Title: Invasive high-grade serous carcinoma versus FOXJ1-negative epithelium in the human fallopian tube (rows 1–221 of 1331)

High-grade serous carcinoma is the most common ovarian cancer subtype and is thought to start in the secretory cells of the fallopian tube. Invasive carcinoma and normal FOXJ1-negative (secretory) tube epithelium were laser-microdissected from tissue sections and compared. The normal epithelium comes partly from women without cancer.

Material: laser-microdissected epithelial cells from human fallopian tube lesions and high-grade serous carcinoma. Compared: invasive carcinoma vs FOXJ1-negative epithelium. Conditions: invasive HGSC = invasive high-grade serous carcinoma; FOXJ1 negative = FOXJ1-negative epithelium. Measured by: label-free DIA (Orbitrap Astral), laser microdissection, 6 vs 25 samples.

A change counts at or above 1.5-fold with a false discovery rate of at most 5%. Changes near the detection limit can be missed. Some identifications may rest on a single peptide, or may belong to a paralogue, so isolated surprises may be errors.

Of 7530 proteins tested, 640 were higher and 691 lower in “invasive HGSC” than in “FOXJ1 negative”.

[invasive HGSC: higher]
LINE-1 retrotransposable element ORF1 protein (L1RE1) [Q9UN81]: 6.7-fold, 6/6 agree; Leucine-rich repeat transmembrane neuronal protein 1 (LRRTM1) [Q86UE6]: 6.2-fold, 3/3 agree; Acid sphingomyelinase-like phosphodiesterase 3b (SMPDL3B) [Q92485]: 5.4-fold, 5/5 agree; Transgelin (TAGLN) [Q01995]: 5.1-fold, 6/6 agree; Basal cell adhesion molecule (BCAM) [P50895]: 4.6-fold, 6/6 agree; Cyclin-dependent kinase inhibitor 2A (CDKN2A) [P42771]: 4.6-fold, 5/6 agree; Ferritin light chain (FTL) [P02792]: 4.4-fold, 6/6 agree; Importin subunit alpha-1 (KPNA2) [P52292]: 4-fold, 6/6 agree; Histone H1.5 (H1-5) [P16401]: 4-fold, 6/6 agree; Ubiquitin-like protein ISG15 (ISG15) [P05161]: 3.9-fold, 5/6 agree; Maestro heat-like repeat-containing protein family member 6 (MROH6) [A6NGR9]: 3.9-fold, 3/3 agree; NACHT, LRR and PYD domains-containing protein 2 (NLRP2) [Q9NX02]: 3.7-fold, 4/4 agree; Thy-1 membrane glycoprotein (THY1) [P04216]: 3.6-fold, 5/6 agree; Fibulin-5 (FBLN5) [Q9UBX5]: 3.6-fold, 6/6 agree; Neuron navigator 1 (NAV1) [Q8NEY1]: 3.6-fold, 3/3 agree; Kallikrein-6 (KLK6) [Q92876]: 3.6-fold, 6/6 agree; Polypyrimidine tract-binding protein 2 (PTBP2) [Q9UKA9]: 3.6-fold, 6/6 agree.
Bone marrow stromal antigen 2 (BST2) [Q10589]: 3.5-fold, 5/6 agree; Tubulin beta-2B chain (TUBB2B) [Q9BVA1]: 3.4-fold, 3/3 agree; DNA replication licensing factor MCM6 (MCM6) [Q14566]: 3.4-fold, 6/6 agree; Asparagine synthetase [glutamine-hydrolyzing] (ASNS) [P08243]: 3.4-fold, 6/6 agree; Stathmin (STMN1) [P16949]: 3.4-fold, 6/6 agree; Stathmin-2 (STMN2) [Q93045]: 3.3-fold, 6/6 agree; Cellular tumor antigen p53 (TP53) [P04637]: 3.2-fold, 5/5 agree; Probable ATP-dependent RNA helicase DDX49 (DDX49) [Q9Y6V7]: 3.2-fold, 6/6 agree; Nicotinamide N-methyltransferase (NNMT) [P40261]: 3.2-fold, 4/4 agree; Cytosolic acyl coenzyme A thioester hydrolase (ACOT7) [O00154]: 3.2-fold, 6/6 agree; Retinoic acid-induced protein 3 (GPRC5A) [Q8NFJ5]: 3.2-fold, 5/6 agree; Cystathionine beta-synthase (CBS) [P35520]: 3.2-fold, 6/6 agree; Outer dynein arm-docking complex subunit 2 (ODAD2) [Q5T2S8]: 3.1-fold, 2/2 agree; DNA replication licensing factor MCM2 (MCM2) [P49736]: 3.1-fold, 6/6 agree; DNA replication licensing factor MCM4 (MCM4) [P33991]: 3.1-fold, 6/6 agree; Nucleolar RNA helicase 2 (DDX21) [Q9NR30]: 3-fold, 6/6 agree; Testis-specific Y-encoded-like protein 5 (TSPYL5) [Q86VY4]: 3-fold, 6/6 agree.
Eukaryotic translation initiation factor 4E-binding protein 1 (EIF4EBP1) [Q13541]: 3-fold, 6/6 agree; ADP-ribosylation factor-like protein 4C (ARL4C) [P56559]: 3-fold, 5/5 agree; DNA replication licensing factor MCM7 (MCM7) [P33993]: 3-fold, 6/6 agree; Drebrin (DBN1) [Q16643]: 2.8-fold, 6/6 agree; Peptidyl-prolyl cis-trans isomerase FKBP10 (FKBP10) [Q96AY3]: 2.8-fold, 6/6 agree; KN motif and ankyrin repeat domain-containing protein 3 (KANK3) [Q6NY19]: 2.8-fold, 5/5 agree; Vesicle transport protein SFT2B (SFT2D2) [O95562]: 2.8-fold, 3/3 agree; Follistatin-related protein 1 (FSTL1) [Q12841]: 2.8-fold, 4/4 agree; Activator of basal transcription 1 (ABT1) [Q9ULW3]: 2.8-fold, 6/6 agree; Latent-transforming growth factor beta-binding protein 2 (LTBP2) [Q14767]: 2.8-fold, 6/6 agree; ATP-dependent RNA helicase DDX39A (DDX39A) [O00148]: 2.8-fold, 6/6 agree; Serpin H1 (SERPINH1) [P50454]: 2.8-fold, 6/6 agree; Phosphopantothenate--cysteine ligase (PPCS) [Q9HAB8]: 2.7-fold, 6/6 agree; Haptoglobin (HP) [P00738]: 2.7-fold, 6/6 agree; Protein eva-1 homolog A (EVA1A) [Q9H8M9]: 2.7-fold, 2/2 agree; Nucleolar protein 10 (NOL10) [Q9BSC4]: 2.7-fold, 6/6 agree; V-set domain-containing T-cell activation inhibitor 1 (VTCN1) [Q7Z7D3]: 2.7-fold, 4/4 agree.
MARCKS-related protein (MARCKSL1) [P49006]: 2.7-fold, 6/6 agree; Helicase-like transcription factor (HLTF) [Q14527]: 2.7-fold, 6/6 agree; Ceruloplasmin (CP) [P00450]: 2.7-fold, 6/6 agree; tRNA (adenine(58)-N(1))-methyltransferase non-catalytic subunit TRM6 (TRMT6) [Q9UJA5]: 2.7-fold, 6/6 agree; Cellular retinoic acid-binding protein 2 (CRABP2) [P29373]: 2.6-fold, 6/6 agree; DNA (cytosine-5)-methyltransferase 3A (DNMT3A) [Q9Y6K1]: 2.6-fold, 6/6 agree; Complement factor B (CFB) [P00751]: 2.6-fold, 6/6 agree; Gastrotropin (FABP6) [P51161]: 2.6-fold, 4/5 agree; Spondin-1 (SPON1) [Q9HCB6]: 2.6-fold, 5/6 agree; 5-oxoprolinase (OPLAH) [O14841]: 2.6-fold, 6/6 agree; Ribosomal RNA processing protein 36 homolog (RRP36) [Q96EU6]: 2.6-fold, 6/6 agree; Versican core protein (VCAN) [P13611]: 2.6-fold, 5/6 agree; Phospholipid transfer protein (PLTP) [P55058]: 2.6-fold, 6/6 agree; Basigin (BSG) [P35613]: 2.6-fold, 5/6 agree; Protein wntless homolog (WLS) [Q5T9L3]: 2.6-fold, 6/6 agree; DNA replication licensing factor MCM3 (MCM3) [P25205]: 2.6-fold, 6/6 agree; High mobility group protein HMGI-C (HMGA2) [P52926]: 2.5-fold, 5/6 agree.
HLA class I histocompatibility antigen, alpha chain F (HLA-F) [P30511]: 2.5-fold, 5/6 agree; REST corepressor 2 (RCOR2) [Q8IZ40]: 2.5-fold, 3/3 agree; Nicotinate phosphoribosyltransferase (NAPRT) [Q6XQN6]: 2.5-fold, 6/6 agree; Exportin-5 (XPO5) [Q9HAV4]: 2.5-fold, 6/6 agree; Nucleolar MIF4G domain-containing protein 1 (NOM1) [Q5C9Z4]: 2.5-fold, 6/6 agree; Dihydropyrimidinase-related protein 3 (DPYSL3) [Q14195]: 2.5-fold, 5/6 agree; Kelch-like protein 14 (KLHL14) [Q9P2G3]: 2.5-fold, 6/6 agree; DNA replication licensing factor MCM5 (MCM5) [P33992]: 2.5-fold, 6/6 agree; 2'-5'-oligoadenylate synthase-like protein (OASL) [Q15646]: 2.4-fold, 3/3 agree; UPF0598 protein C8orf82 (C8orf82) [Q6P1X6]: 2.4-fold, 6/6 agree; Delta(24)-sterol reductase (DHCR24) [Q15392]: 2.4-fold, 5/6 agree; Phosphatidylserine synthase 1 (PTDSS1) [P48651]: 2.4-fold, 6/6 agree; NGFI-A-binding protein 2 (NAB2) [Q15742]: 2.4-fold, 6/6 agree; Histone acetyltransferase type B catalytic subunit (HAT1) [O14929]: 2.4-fold, 6/6 agree; Chloride intracellular channel protein 5 (CLIC5) [Q9NZA1]: 2.4-fold, 5/6 agree; Electrogenic aspartate/glutamate antiporter SLC25A12, mitochondrial (SLC25A12) [O75746]: 2.4-fold, 6/6 agree; HLA class I histocompatibility antigen, C alpha chain (HLA-C) [P10321]: 2.4-fold, 4/5 agree.
Cytochrome c oxidase assembly protein COX16 homolog, mitochondrial (COX16) [Q9P0S2]: 2.4-fold, 3/3 agree; GDP-L-fucose synthase (GFUS) [Q13630]: 2.4-fold, 6/6 agree; Putative peptidyl-tRNA hydrolase PTRHD1 (PTRHD1) [Q6GMV3]: 2.4-fold, 6/6 agree; Targeting protein for Xklp2 (TPX2) [Q9ULW0]: 2.4-fold, 6/6 agree; Cyclin-dependent kinase 1 (CDK1) [P06493]: 2.4-fold, 6/6 agree; U3 small nucleolar RNA-interacting protein 2 (RRP9) [O43818]: 2.4-fold, 6/6 agree; Serine--tRNA ligase, mitochondrial (SARS2) [Q9NP81]: 2.4-fold, 6/6 agree; Platelet-activating factor acetylhydrolase IB subunit alpha1 (PAFAH1B3) [Q15102]: 2.4-fold, 6/6 agree; Major prion protein (PRNP) [P04156]: 2.4-fold, 6/6 agree; DDB1- and CUL4-associated factor 13 (DCAF13) [Q9NV06]: 2.3-fold, 6/6 agree; Glutaryl-CoA dehydrogenase, mitochondrial (GCDH) [Q92947]: 2.3-fold, 6/6 agree; tRNA (adenine(58)-N(1))-methyltransferase catalytic subunit TRMT61A (TRMT61A) [Q96FX7]: 2.3-fold, 6/6 agree; BH3-interacting domain death agonist (BID) [P55957]: 2.3-fold, 6/6 agree; Protein FAM117B (FAM117B) [Q6P1L5]: 2.3-fold, 6/6 agree; ESF1 homolog (ESF1) [Q9H501]: 2.3-fold, 6/6 agree.

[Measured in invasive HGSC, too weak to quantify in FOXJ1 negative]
Cellular retinoic acid-binding protein 1 (CRABP1) [P29762]: 6/6 replicates.

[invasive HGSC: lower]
Tubulin polymerization-promoting protein family member 3 (TPPP3) [Q9BW30]: 29-fold, 6/6 agree; Calcyphosin (CAPS) [Q13938]: 25-fold, 6/6 agree; Anterior gradient protein 2 homolog (AGR2) [O95994]: 24-fold, 6/6 agree; Anterior gradient protein 3 (AGR3) [Q8TD06]: 18-fold, 5/5 agree; Aldehyde dehydrogenase 1A1 (ALDH1A1) [P00352]: 13-fold, 6/6 agree; Retinal dehydrogenase 2 (ALDH1A2) [O94788]: 12-fold, 6/6 agree; Mitochondria-eating protein (SPATA18) [Q8TC71]: 11-fold, 6/6 agree; CD166 antigen (ALCAM) [Q13740]: 7.9-fold, 6/6 agree; Band 4.1-like protein 3 (EPB41L3) [Q9Y2J2]: 7.5-fold, 4/4 agree; Rho GTPase-activating protein 18 (ARHGAP18) [Q8N392]: 7.5-fold, 6/6 agree; Oviduct-specific glycoprotein (OVGP1) [Q12889]: 7.1-fold, 5/5 agree; Rootletin (CROCC) [Q5TZA2]: 6.7-fold, 6/6 agree; Vimentin (VIM) [P08670]: 6.5-fold, 6/6 agree; Protein S100-A10 (S100A10) [P60903]: 6.2-fold, 6/6 agree; Reticulon-1 (RTN1) [Q16799]: 6.2-fold, 3/3 agree; Heat shock 70 kDa protein 4L (HSPA4L) [O95757]: 6.1-fold, 5/5 agree; Tubulin polymerization-promoting protein (TPPP) [O94811]: 5.7-fold, 5/5 agree; Adenylate kinase isoenzyme 1 (AK1) [P00568]: 5.4-fold, 6/6 agree; Amine oxidase [flavin-containing] A (MAOA) [P21397]: 5.3-fold, 6/6 agree; WD repeat-containing protein 54 (WDR54) [Q9H977]: 5.1-fold, 6/6 agree; Long-chain fatty acid transport protein 6 (SLC27A6) [Q9Y2P4]: 5.1-fold, 6/6 agree; Guanine deaminase (GDA) [Q9Y2T3]: 5-fold, 2/2 agree; Dipeptidyl peptidase 4 (DPP4) [P27487]: 4.9-fold, 3/3 agree; Mimecan (OGN) [P20774]: 4.9-fold, 6/6 agree; Microtubule-associated protein 1A (MAP1A) [P78559]: 4.7-fold, 6/6 agree; Rab-like protein 2A (RABL2A/RABL2B) [Q9UBK7]: 4.7-fold, 6/6 agree; N(G),N(G)-dimethylarginine dimethylaminohydrolase 1 (DDAH1) [O94760]: 4.6-fold, 6/6 agree; Receptor-type tyrosine-protein phosphatase kappa (PTPRK) [Q15262]: 4.4-fold, 6/6 agree; Outer dense fiber protein 2 (ODF2) [Q5BJF6]: 4.4-fold, 6/6 agree.
Aldehyde dehydrogenase family 3 member B1 (ALDH3B1) [P43353]: 4.3-fold, 6/6 agree; Ciliary rootlet coiled-coil protein 2 (CROCC2) [H7BZ55]: 4.3-fold, 6/6 agree; CD44 antigen (CD44) [P16070]: 4.2-fold, 6/6 agree; Aldo-keto reductase family 1 member D1 (AKR1D1) [P51857]: 4-fold, 6/6 agree; Aldo-keto reductase family 1 member C3 (AKR1C3) [P42330]: 4-fold, 6/6 agree; Transmembrane protein 231 (TMEM231) [Q9H6L2]: 4-fold, 6/6 agree; Microtubule-associated protein RP/EB family member 3 (MAPRE3) [Q9UPY8]: 4-fold, 5/5 agree; GTP-binding protein RAD (RRAD) [P55042]: 3.9-fold, 3/3 agree; Amine oxidase [flavin-containing] B (MAOB) [P27338]: 3.9-fold, 6/6 agree; Glutamate--cysteine ligase catalytic subunit (GCLC) [P48506]: 3.9-fold, 6/6 agree; GTP-binding protein REM 1 (REM1) [O75628]: 3.8-fold, 2/2 agree; Stimulator of interferon genes protein (STING1) [Q86WV6]: 3.7-fold, 6/6 agree; Band 4.1-like protein 2 (EPB41L2) [O43491]: 3.7-fold, 6/6 agree; Serine racemase (SRR) [Q9GZT4]: 3.7-fold, 2/2 agree; Mitochondrial enolase superfamily member 1 (ENOSF1) [Q7L5Y1]: 3.7-fold, 2/2 agree; GTP cyclohydrolase 1 feedback regulatory protein (GCHFR) [P30047]: 3.6-fold, 5/5 agree; Acid ceramidase (ASAH1) [Q13510]: 3.6-fold, 6/6 agree; Axonemal dynein light intermediate polypeptide 1 (DNALI1) [O14645]: 3.5-fold, 4/4 agree; Lambda-crystallin homolog (CRYL1) [Q9Y2S2]: 3.5-fold, 6/6 agree; Claudin-1 (CLDN1) [O95832]: 3.5-fold, 3/3 agree; Annexin A2 (ANXA2) [P07355]: 3.4-fold, 6/6 agree; Collagen alpha-5(IV) chain (COL4A5) [P29400]: 3.4-fold, 4/4 agree; TRAF3-interacting protein 1 (TRAF3IP1) [Q8TDR0]: 3.4-fold, 6/6 agree; NADPH:adrenodoxin oxidoreductase, mitochondrial (FDXR) [P22570]: 3.4-fold, 6/6 agree; WAS/WASL-interacting protein family member 3 (WIPF3) [A6NGB9]: 3.4-fold, 3/3 agree; Intraflagellar transport protein 140 homolog (IFT140) [Q96RY7]: 3.4-fold, 6/6 agree; Acyl-coenzyme A synthetase ACSM3, mitochondrial (ACSM3) [Q53FZ2]: 3.4-fold, 6/6 agree; WD repeat-containing protein 35 (WDR35) [Q9P2L0]: 3.4-fold, 6/6 agree; Hexokinase HKDC1 (HKDC1) [Q2TB90]: 3.3-fold, 5/6 agree.
Radial spoke head 1 homolog (RSPH1) [Q8WYR4]: 3.3-fold, 4/4 agree; Annexin A1 (ANXA1) [P04083]: 3.2-fold, 6/6 agree; Cholinephosphotransferase 1 (CHPT1) [Q8WUD6]: 3.2-fold, 5/5 agree; Dynein axonemal heavy chain 6 (DNAH6) [Q9C0G6]: 3.2-fold, 2/2 agree; TOM1-like protein 1 (TOM1L1) [O75674]: 3.2-fold, 6/6 agree; Annexin A6 (ANXA6) [P08133]: 3.2-fold, 6/6 agree; Guanylate cyclase soluble subunit alpha-2 (GUCY1A2) [P33402]: 3.2-fold, 3/3 agree; Leukotriene C4 synthase (LTC4S) [Q16873]: 3.1-fold, 4/4 agree; Sphingomyelin phosphodiesterase 2 (SMPD2) [O60906]: 3.1-fold, 5/5 agree; Alpha-galactosidase A (GLA) [P06280]: 3.1-fold, 6/6 agree; Microtubule-associated protein 1B (MAP1B) [P46821]: 3.1-fold, 6/6 agree; Nucleobindin-2 (NUCB2) [P80303]: 3.1-fold, 6/6 agree; Enoyl-CoA hydratase domain-containing protein 2, mitochondrial (ECHDC2) [Q86YB7]: 3-fold, 3/3 agree; BBSome complex member BBS2 (BBS2) [Q9BXC9]: 3-fold, 6/6 agree; Myosin-14 (MYH14) [Q7Z406]: 3-fold, 5/6 agree; Secretory carrier-associated membrane protein 4 (SCAMP4) [Q969E2]: 3-fold, 6/6 agree; DNA dC->dU-editing enzyme APOBEC-3F (APOBEC3F) [Q8IUX4]: 3-fold, 6/6 agree; F-box/LRR-repeat protein 8 (FBXL8) [Q96CD0]: 3-fold, 6/6 agree; Long-chain fatty acid transport protein 2 (SLC27A2) [O14975]: 3-fold, 5/6 agree; Histone H1.0 (H1-0) [P07305]: 2.9-fold, 6/6 agree; Intermembrane lipid transfer protein VPS13C (VPS13C) [Q709C8]: 2.9-fold, 6/6 agree; Intraflagellar transport protein 27 homolog (IFT27) [Q9BW83]: 2.9-fold, 6/6 agree; CRACD-like protein (CRACDL) [Q6NV74]: 2.9-fold, 6/6 agree; Sulfide:quinone oxidoreductase, mitochondrial (SQOR) [Q9Y6N5]: 2.9-fold, 5/6 agree; Ribosomal protein eS27-like (RPS27L) [Q71UM5]: 2.9-fold, 6/6 agree; Collagen alpha-2(IV) chain (COL4A2) [P08572]: 2.9-fold, 5/6 agree; Quinone oxidoreductase (CRYZ) [Q08257]: 2.9-fold, 5/6 agree; Cysteine-rich and transmembrane domain-containing protein 1 (CYSTM1) [Q9H1C7]: 2.9-fold, 6/6 agree; TBC1 domain family member 1 (TBC1D1) [Q86TI0]: 2.8-fold, 6/6 agree.
ICOS ligand (ICOSLG) [O75144]: 2.8-fold, 5/5 agree; Coronin-1A (CORO1A) [P31146]: 2.8-fold, 5/6 agree; LIM domain and actin-binding protein 1 (LIMA1) [Q9UHB6]: 2.7-fold, 6/6 agree; Ankyrin repeat domain-containing protein 65 (ANKRD65) [E5RJM6]: 2.7-fold, 4/5 agree; Calcium/calmodulin-dependent protein kinase type II subunit delta (CAMK2D) [Q13557]: 2.7-fold, 6/6 agree; Cilia- and flagella-associated protein 410 (CFAP410) [O43822]: 2.7-fold, 6/6 agree; Syntaxin-binding protein 1 (STXBP1) [P61764]: 2.7-fold, 6/6 agree; Calpain-2 catalytic subunit (CAPN2) [P17655]: 2.7-fold, 6/6 agree; Dual specificity calcium/calmodulin-dependent 3',5'-cyclic nucleotide phosphodiesterase 1A (PDE1A) [P54750]: 2.7-fold, 3/3 agree; Membrane-associated phosphatidylinositol transfer protein 1 (PITPNM1) [O00562]: 2.7-fold, 6/6 agree; Neuronal cell adhesion molecule (NRCAM) [Q92823]: 2.7-fold, 5/5 agree; Tektin-3 (TEKT3) [Q9BXF9]: 2.7-fold, 3/3 agree; Choline/ethanolaminephosphotransferase 1 (CEPT1) [Q9Y6K0]: 2.7-fold, 6/6 agree; High mobility group nucleosome-binding domain-containing protein 5 (HMGN5) [P82970]: 2.7-fold, 6/6 agree.

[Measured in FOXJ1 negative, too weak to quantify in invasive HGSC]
Leucine-rich repeat-containing protein 46 (LRRC46) [Q96FV0]: 25/25 replicates; Dynein axonemal intermediate chain 4 (DNAI4) [Q5VTH9]: 20/25 replicates; Outer dynein arm-docking complex subunit 4 (ODAD4) [Q96NG3]: 25/25 replicates; Thioredoxin domain-containing protein 6 (NME9) [Q86XW9]: 22/25 replicates; Dynein axonemal assembly factor 1 (DNAAF1) [Q8NEP3]: 23/25 replicates; Dynein axonemal intermediate chain 2 (DNAI2) [Q9GZS0]: 24/25 replicates; CBY1-interacting BAR domain-containing protein 2 (CIBAR2) [Q6ZTR7]: 22/25 replicates; Spermatogenesis associated 6-like protein (SPATA6L) [Q8N4H0]: 20/25 replicates; Cilia- and flagella-associated protein 300 (CFAP300) [Q9BRQ4]: 21/25 replicates; PGAP2-interacting protein (CWH43) [Q9H720]: 22/25 replicates; Sentan (SNTN) [A6NMZ2]: 21/25 replicates; Cilia- and flagella-associated protein 161 (CFAP161) [Q6P656]: 21/25 replicates; Protein chibby homolog 1 (CBY1) [Q9Y3M2]: 20/25 replicates; Dynein light chain Tctex-type 4 (DYNLT4) [Q5JR98]: 20/25 replicates.
Coiled-coil domain-containing protein 78 (CCDC78) [A2IDD5]: 21/25 replicates; Kinase non-catalytic C-lobe domain-containing protein 1 (KNDC1) [Q76NI1]: 24/25 replicates; Dual specificity protein phosphatase CDC14A (CDC14A) [Q9UNH5]: 21/25 replicates; Cilia- and flagella-associated protein 70 (CFAP70) [Q5T0N1]: 21/25 replicates; FYN-binding protein 2 (FYB2) [Q5VWT5]: 23/25 replicates.

The tumour shows higher p53, p16 (CDKN2A) and proliferation proteins such as MCM6, KPNA2 and stathmin, along with interferon-induced ISG15 and BST2. Ciliary proteins and tubal differentiation markers such as OVGP1 and ALDH1A1 are lower or not detected. Because many ciliary proteins are detected only in the FOXJ1-negative epithelium, that material likely includes some ciliated cells. TAGLN, THY1 and FBLN5 are typical of fibroblasts, so their rise may partly come from stroma within the invasive tumour.